Plasmodium berghei schizont proteome after deletion of the PP1 regulator GEXP15

GEXP15 is a Plasmodium-specific protein that binds protein phosphatase type 1 (PP1) through an RVxF motif and raises its activity, and it is found in complexes linked to mRNA splicing and the proteasome. The gene was replaced by a pyrimethamine-resistance cassette in P. berghei ANKA, and one knockout clone was compared with the parental line. Schizonts of both lines were matured overnight from mouse blood, purified on a density gradient and saponin-treated before whole-cell proteomics. Parasites lacking GEXP15 failed to cause lethal infection in mice and did not form oocysts in mosquitoes.

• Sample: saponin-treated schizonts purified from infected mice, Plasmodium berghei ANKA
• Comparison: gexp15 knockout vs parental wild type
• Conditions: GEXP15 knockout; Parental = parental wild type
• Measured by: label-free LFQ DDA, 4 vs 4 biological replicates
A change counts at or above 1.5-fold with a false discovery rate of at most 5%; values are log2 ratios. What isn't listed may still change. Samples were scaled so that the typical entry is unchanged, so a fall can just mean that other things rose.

Of 1643 proteins compared, 7 were higher and 33 lower in “GEXP15 knockout” than in “Parental”.

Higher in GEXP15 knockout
Symbol	Protein	Log2 ratio
PBANKA_1446500	Asparagine-rich protein, putative	+1.3
PBANKA_0932400	Berghepain-2	+1.3
PBANKA_1437200	Uncharacterized protein	+1.1
PBANKA_0913400	Protein phosphatase PPM8	+1.0
PBANKA_1010000	Mitochondrial acidic protein MAM33, putative	+0.7
PBANKA_1011300	Signal peptidase complex subunit 1	+0.6
PBANKA_0929900	Heat shock protein 90, putative	+0.6

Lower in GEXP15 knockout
Symbol	Protein	Log2 ratio
PBANKA_0500600	Fam-b protein	-3.9
PBANKA_1009200	Uncharacterized protein	-1.6
PBANKA_0505900	Uncharacterized protein	-1.5
PBANKA_1129800	Tetratricopeptide repeat protein, putative	-1.4
PBANKA_0815400	At4g15545-like C-terminal domain-containing protein	-1.4
PBANKA_1202000	Inner membrane complex protein 1c	-1.1
PBANKA_1028200	Atypical protein kinase, ABC-1 family, putative	-1.0
PBANKA_0501400	Rhoptry neck protein 12	-1.0
PBANKA_1406500	Uncharacterized protein	-1.0
PBANKA_0519400	Merozoite surface protein 3	-0.9
PBANKA_1409200	RNA-binding protein, putative	-0.9
PBANKA_1227000	Filament assembling protein, putative	-0.9
PBANKA_0919800	Bifunctional farnesyl/geranylgeranyl diphosphate synthase, putative	-0.9
PBANKA_1437600	Glideosome-associated protein 45, putative	-0.9
PBANKA_1442300	Uncharacterized protein	-0.9
PBANKA_1240600	Inner membrane complex protein 1g, putative	-0.9
PBANKA_0910000	Uncharacterized protein	-0.9
PBANKA_1349100	MSP7-like protein	-0.9
PBANKA_1332700	Duffy-binding protein	-0.8
PBANKA_0921700	Autophagy-related protein 23, putative	-0.8
PBANKA_1119600	Merozoite surface protein 10, putative	-0.8
PBANKA_1342500	Uncharacterized protein	-0.8
PBANKA_0102900.1-p1		-0.8
PBANKA_0621300	NE-rich protein	-0.8
PBANKA_0804500	Rhoptry-associated membrane antigen, putative	-0.8
PBANKA_0619700	Rhoptry-associated leucine zipper-like protein 1, putative	-0.7
PBANKA_0519300	Uncharacterized protein	-0.7
PBANKA_0819600	Uncharacterized protein	-0.7
PBANKA_0204600	Photosensitized INA-labeled protein PHIL1	-0.7
PBANKA_1459500	Calmodulin	-0.7
PBANKA_1349000	MSP7-like protein	-0.7
PBANKA_0939100	AP2 domain transcription factor, putative	-0.7
PBANKA_0112100	AP2 domain transcription factor, putative	-0.6

Many of the proteins lower in the knockout serve merozoite invasion or inner membrane complex assembly, including MSP3, MSP10, an MSP7-like protein, RON12, a Duffy-binding protein, GAP45, IMC1c, IMC1g and PHIL1. The food-vacuole protease berghepain-2, the phosphatase PPM8 and HSP90 are higher. Only one knockout clone was profiled. A fam-b protein, which belongs to a variant multigene family whose expression can differ between clones, shows the largest drop. Histones also tend to be lower, so part of the shift could reflect schizont maturity or merozoite number rather than a direct effect of the gene.